**LPE 17:0**

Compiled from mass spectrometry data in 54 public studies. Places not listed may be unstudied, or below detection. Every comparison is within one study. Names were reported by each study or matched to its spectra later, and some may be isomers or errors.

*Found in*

  liver (Mus musculus) — 9 studies
  blood plasma (Homo sapiens) — 5 studies
  blood plasma (Mus musculus) — 4 studies
  cerebral cortex (Mus musculus) — 4 studies
  kidney (Mus musculus) — 3 studies
  sciatic nerve (Mus musculus) — 3 studies
  head (Drosophila melanogaster) — 2 studies
  blood serum (Homo sapiens) — 2 studies
  A549 cells (Homo sapiens) — 2 studies
  heart (Mus musculus) — 2 studies
  skeletal muscle (Mus musculus) — 2 studies
  basal ganglia (Mus musculus) — 2 studies
  cerebellum (Mus musculus) — 2 studies
  hippocampus (Mus musculus) — 2 studies
  hypothalamus (Mus musculus) — 2 studies
  medulla (Mus musculus) — 2 studies
  midbrain (Mus musculus) — 2 studies
  olfactory bulb (Mus musculus) — 2 studies
  pons (Mus musculus) — 2 studies
  thalamus (Mus musculus) — 2 studies
  blood plasma (Rattus norvegicus) — 2 studies
  eggs (Aedes albopictus) — 1 study
  whole body (Haemonchus contortus) — 1 study
  Huh-7 Lok cells (Homo sapiens) — 1 study
  pancreatic cyst fluid (Homo sapiens) — 1 study
  jejunum lumen (Homo sapiens) — 1 study
  prostate (Homo sapiens) — 1 study
  feces (Homo sapiens) — 1 study
  stool (Homo sapiens) — 1 study
  A549 cells (Homo sapiens with Rickettsia parkeri) — 1 study
  MCF-7 cells (Homo sapiens) — 1 study
  T-47D cells (Homo sapiens) — 1 study
  frontal cortex (Homo sapiens) — 1 study
  Hep3B cells (Homo sapiens) — 1 study
  adrenal gland (Mus musculus) — 1 study
  brown adipose tissue (Mus musculus) — 1 study
  feces (Mus musculus) — 1 study
  small intestine (Mus musculus) — 1 study
  retina (Mus musculus) — 1 study
  dorsal root ganglion (Mus musculus) — 1 study
  macrophages (Mus musculus) — 1 study
  epididymal adipose tissue (Mus musculus) — 1 study
  cecum (Mus musculus) — 1 study
  cecum (Mus musculus with Bacteroides thetaiotaomicron) — 1 study
  bone marrow-derived macrophages (Mus musculus) — 1 study
  adipose tissue (Mus musculus) — 1 study
  lung (Mus musculus) — 1 study
  liver tumor (Mus musculus) — 1 study
  brain (Mus musculus) — 1 study
  white adipose tissue (Myotis lucifugus) — 1 study
  supraspinatus muscle (Rattus norvegicus) — 1 study
  distal colon (Rattus norvegicus) — 1 study
  colon (Rattus norvegicus) — 1 study
  intestinal neoplasm (Rattus norvegicus) — 1 study
  blood serum (Rattus norvegicus) — 1 study
  optic tectum (Xenopus laevis) — 1 study
  feces (microbial community with Homo sapiens) — 1 study

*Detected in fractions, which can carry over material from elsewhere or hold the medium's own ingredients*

  frontal cortex, extracellular vesicles (Homo sapiens) — 1 study
  skeletal muscle, mitochondria (Mus musculus) — 1 study
  kidney cortex, mitochondria (Rattus norvegicus) — 1 study

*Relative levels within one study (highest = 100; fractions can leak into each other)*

  Mus musculus: olfactory bulb 100, hippocampus 78, pons 62, basal ganglia 62, down to cerebellum 40

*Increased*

  TLR4 ligand (48 h) vs untreated — bone marrow-derived macrophages from male C57BL/6J mice — 2.5x (n=4)
  TLR7 ligand (48 h) vs untreated — bone marrow-derived macrophages from male C57BL/6J mice — 1.5x (n=4)
  TLR9 ligand (48 h) vs untreated — bone marrow-derived macrophages from male C57BL/6J mice — 1.9x (n=4)
  TLR7 ligand (24 h) vs untreated — bone marrow-derived macrophages differentiated in culture from C57BL/6J mice — 2.6x (n=4)
  TLR9 ligand (24 h) vs untreated — bone marrow-derived macrophages differentiated in culture from C57BL/6J mice — 2.1x (n=4)
  TLR2 ligand (48 h) vs untreated — bone marrow-derived macrophages differentiated in culture from C57BL/6J mice — 1.7x (n=4)
  TLR7 ligand (48 h) vs untreated — bone marrow-derived macrophages differentiated in culture from C57BL/6J mice — 2.1x (n=4)
  TLR9 ligand (48 h) vs untreated — bone marrow-derived macrophages differentiated in culture from C57BL/6J mice — 1.8x (n=4)
  TLR2 ligand (48 h) vs untreated, wild type — bone marrow-derived macrophages from C57BL/6J mice — 1.7x (n=4)
  TLR4 ligand (48 h) vs untreated, wild type — bone marrow-derived macrophages from C57BL/6J mice — 1.7x (n=4)
  TLR3 ligand (48 h) vs untreated, TRIF knockout — bone marrow-derived macrophages from C57BL/6J mice — 2.2x (n=4)
  TLR2 ligand (48 h) vs untreated — bone marrow-derived macrophages from C57BL/6J mice — 2.3x (n=4)
  TLR4 ligand (48 h) vs untreated — bone marrow-derived macrophages from C57BL/6J mice — 2.8x (n=4)
  TLR7 ligand (48 h) vs untreated — bone marrow-derived macrophages from C57BL/6J mice — 2.3x (n=4)
  TLR9 ligand (48 h) vs untreated — bone marrow-derived macrophages from C57BL/6J mice — 1.6x (n=4)
  TLR4 ligand (48 h) vs untreated, in MyD88 knockout — bone marrow-derived macrophages from C57BL/6J mice — 2.8x (n=4)
  TLR4 ligand vs untreated — bone marrow-derived macrophages from C57BL/6J mice, wild-type — 2.4x (n=4)
  TLR4 ligand plus interferon-gamma vs untreated — bone marrow-derived macrophages from C57BL/6J mice, wild-type — 2.1x (n=4)
  TLR4 ligand plus interferon-gamma vs untreated, in IFNAR knockout cells — bone marrow-derived macrophages from C57BL/6J mice, IFNAR knockout — 3.1x (n=4)
  SPT knockout B. thetaiotaomicron vs wild-type B. thetaiotaomicron colonization — caecal samples of germ-free C57BL/6 mice colonized with Bacteroides thetaiotaomicron — 4.3x (n=6)
  tumor vs no tumor, without fish oil — distal colon of rats — 5.8x (n=3)
  age 6 months vs birth — feces of infants and young children — 2.5x (n=40)
  age 24 months vs birth — feces of infants and young children — 7.2x (n=40)
  palbociclib (200 nM, 7 days) vs DMSO — human T-47D breast cancer cells — 2.2x (n=4)

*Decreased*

  lauric acid-rich diet vs normal chow, both with vehicle — plasma of female mice with experimental autoimmune encephalomyelitis — 2.7x (n=9)
  oleic acid (24 h) vs basal medium, in wild-type PNPLA3 cells — human Hep3B cells expressing wild-type PNPLA3 — 2.4x (n=12)
  oleic acid (24 h) vs basal medium, in PNPLA3(I148M) cells — human Hep3B cells expressing PNPLA3(I148M) — 3.2x (n=12)

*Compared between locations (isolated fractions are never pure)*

  cerebellum vs cerebral cortex — brain regions of 92-week-old wild-type C57BL/6N mice — 1.9x lower (n=16)